== Drosophila melanogaster CG14308 – Uncharacterized protein, isoform D ==

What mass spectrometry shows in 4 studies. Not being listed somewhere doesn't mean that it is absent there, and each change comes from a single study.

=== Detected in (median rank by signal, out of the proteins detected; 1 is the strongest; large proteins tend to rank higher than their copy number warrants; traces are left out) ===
  head [#1400 of 5100 (2 studies, 1100 to 1700)]
  prepupa [#4700 of 6900 (1 study)]

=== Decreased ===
  whole third instar Drosophila melanogaster larvae | heterozygous dilp1 mutation vs mtDNA mutator alone | 2.9x (n=4)